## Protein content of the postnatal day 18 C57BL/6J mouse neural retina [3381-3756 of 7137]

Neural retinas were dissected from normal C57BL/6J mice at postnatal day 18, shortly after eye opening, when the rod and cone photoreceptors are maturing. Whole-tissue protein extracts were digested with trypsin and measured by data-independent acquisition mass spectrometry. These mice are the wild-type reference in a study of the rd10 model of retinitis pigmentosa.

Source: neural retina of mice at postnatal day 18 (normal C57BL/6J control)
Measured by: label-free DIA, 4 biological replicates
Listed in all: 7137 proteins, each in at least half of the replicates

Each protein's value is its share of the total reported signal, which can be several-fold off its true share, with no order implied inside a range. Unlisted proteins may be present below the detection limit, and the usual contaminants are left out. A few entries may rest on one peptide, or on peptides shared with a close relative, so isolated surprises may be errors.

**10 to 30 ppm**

| gene | description |
| --- | --- |
| Aacs | Acetoacetyl-CoA synthetase |
| Aar2 | Protein AAR2 homolog |
| Aars2 | Alanine--tRNA ligase, mitochondrial |
| Abcb1b | ATP-dependent translocase ABCB1 |
| Ablim2 | Actin-binding LIM protein 2 |
| Acot11 | Acyl-coenzyme A thioesterase 11 |
| Acsf2 | Medium-chain acyl-CoA ligase ACSF2, mitochondrial |
| Acsl4 | Long-chain-fatty-acid--CoA ligase 4 |
| Adam10 | Disintegrin and metalloproteinase domain-containing protein 10 |
| Adck1 | AarF domain-containing protein kinase 1 |
| Afg2a | ATPase family gene 2 protein homolog A |
| Agps | Alkyldihydroxyacetonephosphate synthase, peroxisomal |
| Ahi1 | Jouberin |
| Aimp2 | Aminoacyl tRNA synthase complex-interacting multifunctional protein 2 |
| Akap8 | A-kinase anchor protein 8 |
| Akt1 | RAC-alpha serine/threonine-protein kinase |
| Akt3 | RAC-gamma serine/threonine-protein kinase |
| Als2 | Alsin |
| Amacr | Alpha-methylacyl-CoA racemase |
| Ankmy2 | Ankyrin repeat and MYND domain-containing protein 2 |
| Anks1a | Ankyrin repeat and SAM domain-containing protein 1A |
| Aplp1 | Amyloid beta precursor like protein 1 |
| Araf | Serine/threonine-protein kinase A-Raf |
| Arb2a | Cotranscriptional regulator ARB2A |
| Arfgef2 | Brefeldin A-inhibited guanine nucleotide-exchange protein 2 |
| Arhgef9 | Rho guanine nucleotide exchange factor 9 |
| Arl5b | ADP-ribosylation factor-like protein 5B |
| Asap2 | Arf-GAP with SH3 domain, ANK repeat and PH domain-containing protein 2 |
| Atcay | Caytaxin |
| Atg5 | Autophagy protein 5 |
| Atpaf1 | ATP synthase mitochondrial F1 complex assembly factor 1 |
| Atxn2 | Ataxin-2 |
| Avl9 | Late secretory pathway protein AVL9 homolog |
| Bccip | BRCA2 and CDKN1A-interacting protein |
| Bet1 | BET1 homolog |
| Bod1l | Biorientation of chromosomes in cell division protein 1-like 1 |
| Bop1 | Ribosome biogenesis protein BOP1 |
| Brd2 | Bromodomain-containing protein 2 |
| Brd8 | Bromodomain-containing protein 8 |
| Brox | BRO1 domain-containing protein BROX |
| Brsk1 | Serine/threonine-protein kinase BRSK1 |
| Cbx1 | Chromobox protein homolog 1 |
| Ccdc117 | Coiled-coil domain-containing protein 117 |
| Cd2ap | CD2-associated protein |
| Cep170b | Centrosomal protein of 170 kDa protein B |
| Cfap54 | Cilia- and flagella-associated protein 54 |
| Chat | Choline O-acetyltransferase |
| Chchd5 | Coiled-coil-helix-coiled-coil-helix domain-containing protein 5 |
| Chmp6 | Charged multivesicular body protein 6 |
| Chmp7 | Charged multivesicular body protein 7 |
| Chordc1 | Cysteine and histidine-rich domain-containing protein 1 |
| Clcn4 | H(+)/Cl(-) exchange transporter 4 |
| Clcn6 | H(+)/Cl(-) exchange transporter 6 |
| Clpb | Mitochondrial disaggregase |
| Clvs1 | Clavesin-1 |
| Commd9 | COMM domain-containing protein 9 |
| Cpne1 | Copine-1 |
| Crb2 | Protein crumbs homolog 2 |
| Crppa | D-ribitol-5-phosphate cytidylyltransferase |
| Cryzl2 | Quinone oxidoreductase-like protein 2 |
| Cstf2t | Cleavage stimulation factor subunit 2 tau variant |
| Ctps1 | CTP synthase 1 |
| Cttnbp2 | Cortactin-binding protein 2 |
| Cyp51a1 | Lanosterol 14-alpha demethylase |
| Dbt | Lipoamide acyltransferase component of branched-chain alpha-keto acid dehydrogenase complex, mitochondrial |
| Dcun1d4 | DCN1-like protein 4 |
| Dcx | Neuronal migration protein doublecortin |
| Ddrgk1 | DDRGK domain-containing protein 1 |
| Ddx55 | ATP-dependent RNA helicase DDX55 |
| Dhodh | Dihydroorotate dehydrogenase (quinone), mitochondrial |
| Dhx57 | Putative ATP-dependent RNA helicase DHX57 |
| Dpp9 | Dipeptidyl peptidase 9 |
| Dpyd | Dihydropyrimidine dehydrogenase [NADP(+)] |
| Efnb2 | Ephrin-B2 |
| Efr3a | Protein EFR3 homolog A |
| Egflam | Pikachurin |
| Ehmt2 | Histone-lysine N-methyltransferase EHMT2 |
| Elmod1 | ELMO domain-containing protein 1 |
| Fah | Fumarylacetoacetase |
| Fam234a | Protein FAM234A |
| Fam234b | Protein FAM234B |
| Fbxo3 | F-box only protein 3 |
| Fhip2a | FHF complex subunit HOOK interacting protein 2A |
| Fhit | Bis(5'-adenosyl)-triphosphatase |
| Fibp | Acidic fibroblast growth factor intracellular-binding protein |
| Flii | Protein flightless-1 homolog |
| Fntb | Protein farnesyltransferase subunit beta |
| Frmd4a | FERM domain-containing protein 4A |
| Gabrb3 | Gamma-aminobutyric acid receptor subunit beta-3 |
| Gba2 | Non-lysosomal glucosylceramidase |
| Gga1 | ADP-ribosylation factor-binding protein GGA1 |
| Gjd2 | Gap junction delta-2 protein |
| Gm2a | Ganglioside GM2 activator |
| Gpcpd1 | Glycerophosphocholine phosphodiesterase GPCPD1 |
| Gpr180 | Integral membrane protein GPR180 |
| Gpr37 | Prosaposin receptor GPR37 |
| Grip1 | Glutamate receptor-interacting protein 1 |
| Grsf1 | G-rich sequence factor 1 |
| Grwd1 | Glutamate-rich WD repeat-containing protein 1 |
| Gstt2 | Glutathione S-transferase theta-2 |
| Gtf2e1 | General transcription factor IIE subunit 1 |
| Gys1 | Glycogen [starch] synthase, muscle |
| Hddc2 | 5'-deoxynucleotidase HDDC2 |
| Hdgfl2 | Hepatoma-derived growth factor-related protein 2 |
| Hook1 | Protein Hook homolog 1 |
| Hspbp1 | Hsp70-binding protein 1 |
| Ift122 | Intraflagellar transport protein 122 homolog |
| Ift22 | Intraflagellar transport protein 22 homolog |
| Igf2bp1 | Insulin-like growth factor 2 mRNA-binding protein 1 |
| Igsf21 | Immunoglobulin superfamily member 21 |
| Igsf3 | Immunoglobulin superfamily member 3 |
| Inppl1 | Phosphatidylinositol 3,4,5-trisphosphate 5-phosphatase 2 |
| Insr | Insulin receptor |
| Ints8 | Integrator complex subunit 8 |
| Ints9 | Integrator complex subunit 9 |
| Irgq | Immunity-related GTPase family Q protein |
| Kdm5b | Lysine-specific demethylase 5B |
| Kgd4 | Alpha-ketoglutarate dehydrogenase component 4 |
| Kiaa1549 | UPF0606 protein KIAA1549 |
| Kif22 | Kinesin-like protein KIF22 |
| Kifap3 | Kinesin-associated protein 3 |
| Klhdc8b | Kelch domain-containing protein 8B |
| Lysmd1 | LysM and putative peptidoglycan-binding domain-containing protein 1 |
| Magi1 | Membrane-associated guanylate kinase, WW and PDZ domain-containing protein 1 |
| Mal2 | Protein MAL2 |
| Maneal | Glycoprotein endo-alpha-1,2-mannosidase-like protein |
| Mapk8ip3 | C-Jun-amino-terminal kinase-interacting protein 3 |
| Mapk9 | Mitogen-activated protein kinase 9 |
| Mark3 | MAP/microtubule affinity-regulating kinase 3 |
| Maz | Myc-associated zinc finger protein |
| Mblac2 | Acyl-coenzyme A thioesterase MBLAC2 |
| Mecr | Enoyl-[acyl-carrier-protein] reductase, mitochondrial |
| Med22 | Mediator of RNA polymerase II transcription subunit 22 |
| Metap1 | Methionine aminopeptidase 1 |
| Mia2 | Melanoma inhibitory activity protein 2 |
| Mia3 | Transport and Golgi organization protein 1 homolog |
| Mios | GATOR2 complex protein MIOS |
| Mipep | Mitochondrial intermediate peptidase |
| Mki67 | Proliferation marker protein Ki-67 |
| Mmab | Corrinoid adenosyltransferase MMAB |
| Mob1a | MOB kinase activator 1A |
| Mon2 | Protein MON2 homolog |
| Mpp3 | MAGUK p55 subfamily member 3 |
| Mrpl37 | Large ribosomal subunit protein mL37 |
| Mrpl4 | Large ribosomal subunit protein uL4m |
| Mrpl52 | Large ribosomal subunit protein mL52 |
| Mtmr1 | Phosphatidylinositol-3-phosphate phosphatase MTMR1 |
| Naa10 | N-alpha-acetyltransferase 10 |
| Nanp | N-acylneuraminate-9-phosphatase |
| Ncoa1 | Nuclear receptor coactivator 1 |
| Ndufaf1 | Complex I intermediate-associated protein 30, mitochondrial |
| Ndufaf2 | NADH dehydrogenase [ubiquinone] 1 alpha subcomplex assembly factor 2 |
| Nedd4l | E3 ubiquitin-protein ligase NEDD4-like |
| Nefh | Neurofilament heavy polypeptide |
| Nrl | Neural retina-specific leucine zipper protein |
| Ntmt1 | N-terminal Xaa-Pro-Lys N-methyltransferase 1 |
| Nudcd3 | NudC domain-containing protein 3 |
| Nudt16 | U8 snoRNA-decapping enzyme |
| Nudt7 | Peroxisomal coenzyme A diphosphatase NUDT7 |
| Nufip2 | FMR1-interacting protein NUFIP2 |
| Numbl | Numb-like protein |
| Nup188 | Nucleoporin NUP188 |
| Otud6b | Deubiquitinase OTUD6B |
| Otud7a | OTU domain-containing protein 7A |
| Otulin | Ubiquitin thioesterase otulin |
| Pacs2 | Phosphofurin acidic cluster sorting protein 2 |
| Pcsk1n | ProSAAS |
| Pdap1 | 28 kDa heat- and acid-stable phosphoprotein |
| Pdk3 | [Pyruvate dehydrogenase (acetyl-transferring)] kinase isozyme 3, mitochondrial |
| Pgk2 | Phosphoglycerate kinase 2 |
| Pi4k2a | Phosphatidylinositol 4-kinase type 2-alpha |
| Pik3r4 | Phosphoinositide 3-kinase regulatory subunit 4 |
| Pitpnm2 | Membrane-associated phosphatidylinositol transfer protein 2 |
| Plekha7 | Pleckstrin homology domain-containing family A member 7 |
| Plpp2 | Phospholipid phosphatase 2 |
| Pmel | Melanocyte protein PMEL |
| Pnpla6 | Patatin-like phospholipase domain-containing protein 6 |
| Poc5 | Centrosomal protein POC5 |
| Pold2 | DNA polymerase delta subunit 2 |
| Polr1g | DNA-directed RNA polymerase I subunit RPA34 |
| Polr2d | DNA-directed RNA polymerase II subunit RPB4 |
| Polr2l | DNA-directed RNA polymerases I, II, and III subunit RPABC5 |
| Ppp2r5a | Serine/threonine-protein phosphatase 2A 56 kDa regulatory subunit alpha isoform |
| Prodh | Proline dehydrogenase 1, mitochondrial |
| Psd | PH and SEC7 domain-containing protein 1 |
| Ptp4a1 | Protein tyrosine phosphatase type IVA 1 |
| Pxn | Paxillin |
| Q9CYI0 | Protein Njmu-R1 |
| Rab27b | Ras-related protein Rab-27B |
| Rabl3 | Rab-like protein 3 |
| Rapgef2 | Rap guanine nucleotide exchange factor 2 |
| Rbm5 | RNA-binding protein 5 |
| Rexo2 | Oligoribonuclease, mitochondrial |
| Rfc1 | Replication factor C subunit 1 |
| Rictor | Rapamycin-insensitive companion of mTOR |
| Rimkla | N-acetylaspartylglutamate synthase A |
| Rnf181 | E3 ubiquitin-protein ligase RNF181 |
| Rnf213 | E3 ubiquitin-protein ligase RNF213 |
| Rp1 | Oxygen-regulated protein 1 |
| Rpe | Ribulose-phosphate 3-epimerase |
| Rpp30 | Ribonuclease P protein subunit p30 |
| Rrp12 | RRP12-like protein |
| Rrp9 | U3 small nucleolar RNA-interacting protein 2 |
| Rrs1 | Ribosome biogenesis regulatory protein homolog |
| S100a11 | Protein S100-A11 |
| Scpep1 | Retinoid-inducible serine carboxypeptidase |
| Sec14l1 | SEC14-like protein 1 |
| Sec63 | Translocation protein SEC63 homolog |
| Sema7a | Semaphorin-7A |
| Sh3bgrl2 | SH3 domain-binding glutamic acid-rich-like protein 2 |
| Shank2 | SH3 and multiple ankyrin repeat domains protein 2 |
| Shoc1 | Protein shortage in chiasmata 1 ortholog |
| Slc12a7 | Solute carrier family 12 member 7 |
| Slc14a1 | Urea transporter 1 |
| Slc25a33 | Solute carrier family 25 member 33 |
| Slc29a1 | Equilibrative nucleoside transporter 1 |
| Smarcad1 | SWI/SNF-related matrix-associated actin-dependent regulator of chromatin subfamily A containing DEAD/H box 1 |
| Spon1 | Spondin-1 |
| Srbd1 | S1 RNA-binding domain-containing protein 1 |
| Srpra | Signal recognition particle receptor subunit alpha |
| Stau1 | Double-stranded RNA-binding protein Staufen homolog 1 |
| Steep1 | STING ER exit protein |
| Strip1 | Striatin-interacting protein 1 |
| Stx5 | Syntaxin-5 |
| Stxbp3 | Syntaxin-binding protein 3 |
| Suv39h2 | Histone-lysine N-methyltransferase SUV39H2 |
| Syn3 | Synapsin-3 |
| Taco1 | Translational activator of cytochrome c oxidase 1 |
| Taf1 | Transcription initiation factor TFIID subunit 1 |
| Taf10 | Transcription initiation factor TFIID subunit 10 |
| Taf6 | Transcription initiation factor TFIID subunit 6 |
| Taok3 | Serine/threonine-protein kinase TAO3 |
| Tatdn3 | Putative deoxyribonuclease TATDN3 |
| Tbc1d13 | TBC1 domain family member 13 |
| Tenm4 | Teneurin-4 |
| Tex10 | Testis-expressed protein 10 |
| Tfam | Transcription factor A, mitochondrial |
| Thap11 | THAP domain-containing protein 11 |
| Thoc3 | THO complex subunit 3 |
| Tigar | Fructose-2,6-bisphosphatase TIGAR |
| Tle4 | Transducin-like enhancer protein 4 |
| Tmtc3 | Protein O-mannosyl-transferase TMTC3 |
| Tp53rkb | EKC/KEOPS complex subunit Tp53rkb |
| Tpgs1 | Tubulin polyglutamylase complex subunit 1 |
| Trappc1 | Trafficking protein particle complex subunit 1 |
| Trappc13 | Trafficking protein particle complex subunit 13 |
| Trim23 | E3 ubiquitin-protein ligase TRIM23 |
| Trim32 | E3 ubiquitin-protein ligase TRIM32 |
| Trim33 | E3 ubiquitin-protein ligase TRIM33 |
| Trub1 | Pseudouridylate synthase TRUB1 |
| Tsen34 | tRNA-splicing endonuclease subunit Sen34 |
| Ttc38 | Tetratricopeptide repeat protein 38 |
| Ttc5 | Tetratricopeptide repeat protein 5 |
| Ube2b | Ubiquitin-conjugating enzyme E2 B |
| Ube2d3 | Ubiquitin-conjugating enzyme E2 D3 |
| Ube2j1 | Ubiquitin-conjugating enzyme E2 J1 |
| Ubr2 | E3 ubiquitin-protein ligase UBR2 |
| Ulk3 | Serine/threonine-protein kinase ULK3 |
| Usf2 | Upstream stimulatory factor 2 |
| Usp15 | Ubiquitin carboxyl-terminal hydrolase 15 |
| Vac14 | Protein VAC14 homolog |
| Vax2 | Ventral anterior homeobox 2 |
| Vps13c | Intermembrane lipid transfer protein VPS13C |
| Vps50 | Syndetin |
| Vti1a | Vesicle transport through interaction with t-SNAREs homolog 1A |
| Wdr19 | WD repeat-containing protein 19 |
| Wdr44 | WD repeat-containing protein 44 |
| Xab2 | Pre-mRNA-splicing factor SYF1 |
| Xpo4 | Exportin-4 |
| Ythdf1 | YTH domain-containing family protein 1 |
| Zdhhc17 | Palmitoyltransferase ZDHHC17 |
| Zdhhc5 | Palmitoyltransferase ZDHHC5 |
| Zmat2 | Zinc finger matrin-type protein 2 |
| Znf148 | Zinc finger protein 148 |
| Znf385b | Zinc finger protein 385B |
| Zswim8 | Zinc finger SWIM domain-containing protein 8 |
| Zzef1 | Zinc finger ZZ-type and EF-hand domain-containing protein 1 |

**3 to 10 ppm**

| gene | protein name |
| --- | --- |
| Abca6 | ATP-binding cassette sub-family A member 6 |
| Abcb6 | ATP-binding cassette sub-family B member 6 |
| Adck5 | Uncharacterized aarF domain-containing protein kinase 5 |
| Adgrl1 | Adhesion G protein-coupled receptor L1 |
| Anapc13 | Anaphase-promoting complex subunit 13 |
| Arl2 | ADP-ribosylation factor-like protein 2 |
| Bicd2 | Protein bicaudal D homolog 2 |
| Bola2 | BolA-like protein 2 |
| Caap1 | Caspase activity and apoptosis inhibitor 1 |
| Cacng2 | Voltage-dependent calcium channel gamma-2 subunit |
| Ccdc9 | Coiled-coil domain-containing protein 9 |
| Cemip2 | Cell surface hyaluronidase |
| Ciao2a | Cytosolic iron-sulfur assembly component 2A |
| Cntnap2 | Contactin-associated protein-like 2 |
| Cog4 | Conserved oligomeric Golgi complex subunit 4 |
| Cryzl1 | Quinone oxidoreductase-like protein 1 |
| Dap3 | Small ribosomal subunit protein mS29 |
| Dcun1d5 | DCN1-like protein 5 |
| Dhcr7 | 7-dehydrocholesterol reductase |
| Dhrs7b | Dehydrogenase/reductase SDR family member 7B |
| Diablo | Diablo IAP-binding mitochondrial protein |
| Dnajc16 | DnaJ homolog subfamily C member 16 |
| Dnajc19 | Mitochondrial import inner membrane translocase subunit TIM14 |
| Dock9 | Dedicator of cytokinesis protein 9 |
| Dpy19l1 | Protein C-mannosyl-transferase DPY19L1 |
| Eipr1 | EARP and GARP complex-interacting protein 1 |
| Elmo1 | Engulfment and cell motility protein 1 |
| Epn3 | Epsin-3 |
| Eps8 | Epidermal growth factor receptor kinase substrate 8 |
| Fam120b | Constitutive coactivator of peroxisome proliferator-activated receptor gamma |
| Gabbr2 | Gamma-aminobutyric acid type B receptor subunit 2 |
| Gabra3 | Gamma-aminobutyric acid receptor subunit alpha-3 |
| Gfer | FAD-linked sulfhydryl oxidase ALR |
| Gmpr | GMP reductase 1 |
| Gpx7 | Glutathione peroxidase 7 |
| Heatr5b | HEAT repeat-containing protein 5B |
| Hectd3 | E3 ubiquitin-protein ligase HECTD3 |
| Ipo4 | Importin-4 |
| Itga1 | Integrin alpha-1 |
| Itgb5 | Integrin beta-5 |
| Jmjd6 | Bifunctional arginine demethylase and lysyl-hydroxylase JMJD6 |
| Kiaa1671 | Uncharacterized protein KIAA1671 |
| Kmt2d | Histone-lysine N-methyltransferase 2D |
| Lbh | Protein LBH |
| Lnpep | Leucyl-cystinyl aminopeptidase |
| Map7d1 | MAP7 domain-containing protein 1 |
| Mark2 | Serine/threonine-protein kinase MARK2 |
| Mdga2 | MAM domain-containing glycosylphosphatidylinositol anchor protein 2 |
| Mdm4 | Protein Mdm4 |
| Mfn1 | Mitofusin-1 |
| Mpped2 | Metallophosphoesterase MPPED2 |
| Ndufaf3 | NADH dehydrogenase [ubiquinone] 1 alpha subcomplex assembly factor 3 |
| Nectin2 | Nectin-2 |
| Nkiras2 | NF-kappa-B inhibitor-interacting Ras-like protein 2 |
| Nxt1 | NTF2-related export protein 1 |
| Os9 | Protein OS-9 |
| Otud7b | OTU domain-containing protein 7B |
| Pard6b | Partitioning defective 6 homolog beta |
| Pde3a | cGMP-inhibited 3',5'-cyclic phosphodiesterase 3A |
| Pes1 | Pescadillo homolog |
| Phc3 | Polyhomeotic-like protein 3 |
| Phf24 | PHD finger protein 24 |
| Pigo | GPI ethanolamine phosphate transferase 3, catalytic subunit |
| Plscr3 | Phospholipid scramblase 3 |
| Ppig | Peptidyl-prolyl cis-trans isomerase G |
| Ppox | Protoporphyrinogen oxidase |
| Prkab1 | 5'-AMP-activated protein kinase subunit beta-1 |
| Ptbp3 | Polypyrimidine tract-binding protein 3 |
| Ralgapb | Ral GTPase-activating protein subunit beta |
| Rnf114 | E3 ubiquitin-protein ligase RNF114 |
| Samd8 | Sphingomyelin synthase-related protein 1 |
| Setdb1 | Histone-lysine N-methyltransferase SETDB1 |
| Sgpl1 | Sphingosine-1-phosphate lyase 1 |
| Slc12a4 | Solute carrier family 12 member 4 |
| Slc25a20 | Mitochondrial carnitine/acylcarnitine carrier protein |
| Slc30a3 | Probable proton-coupled zinc antiporter SLC30A3 |
| Smarce1 | SWI/SNF-related matrix-associated actin-dependent regulator of chromatin subfamily E member 1 |
| Smim20 | Small integral membrane protein 20 |
| Smpd1 | Sphingomyelin phosphodiesterase |
| Spg7 | Mitochondrial inner membrane m-AAA protease component paraplegin |
| Ssu72 | RNA polymerase II subunit A C-terminal domain phosphatase SSU72 |
| Stk35 | Serine/threonine-protein kinase 35 |
| Stx1a | Syntaxin-1A |
| Synj2bp | Synaptojanin-2-binding protein |
| Taf13 | Transcription initiation factor TFIID subunit 13 |
| Taf4b | Transcription initiation factor TFIID subunit 4B |
| Tcp11l1 | T-complex protein 11-like protein 1 |
| Timm23 | Mitochondrial import inner membrane translocase subunit Tim23 |
| Tmem222 | Transmembrane protein 222 |
| Trappc10 | Trafficking protein particle complex subunit 10 |
| Trappc11 | Trafficking protein particle complex subunit 11 |
| Trio | Triple functional domain protein |
| Tspyl4 | Testis-specific Y-encoded-like protein 4 |
| Tubg1 | Tubulin gamma-1 chain |
| Tusc2 | Tumor suppressor candidate 2 |
| Tyms | Thymidylate synthase |
| Usp24 | Ubiquitin carboxyl-terminal hydrolase 24 |
| Wdr26 | WD repeat-containing protein 26 |
| Znf281 | Zinc finger protein 281 |